## dusC – tRNA-dihydrouridine(16) synthase in Escherichia coli [P33371]

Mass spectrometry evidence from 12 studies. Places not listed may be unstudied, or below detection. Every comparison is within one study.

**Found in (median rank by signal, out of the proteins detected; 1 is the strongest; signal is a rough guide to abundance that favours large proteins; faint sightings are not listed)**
- cultured cells (Escherichia coli with Escherichia virus T7) | rank 1400 of 2700 (1 study)
- cultured cells | rank 1500 of 2200 (8 studies, middle half 1300 to 1700)
- biofilm | rank 1700 of 2500 (1 study)

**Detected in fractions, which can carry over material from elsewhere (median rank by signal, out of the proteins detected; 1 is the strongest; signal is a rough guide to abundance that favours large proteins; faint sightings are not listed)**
- cultured cells, OOPS interphase | rank 260 of 1100 (1 study)

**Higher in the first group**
- CP4-57 prophage deletion vs wild type, mid-log in LB — Escherichia coli BW25113 cultures — 1.8× (n=3)
- aerobic vs anaerobic growth, wild type — uropathogenic Escherichia coli CFT073 cells grown in MOPS glucose minimal medium — 1.6× (n=3)
- aerobic vs anaerobic growth, wild type — Escherichia coli K-12 MG1655 cells grown in MOPS glucose minimal medium — 2.6× (n=3)
- 5x rnpA49 amplification vs rnpA49 parent, both at 40 C — Escherichia coli K-12 MG1655 cultures — 1.3× (n=2)

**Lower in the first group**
- 5x rnpA49 amplification vs rnpA49 parent, both at 30 C — Escherichia coli K-12 MG1655 cultures — 1.4× (n=2)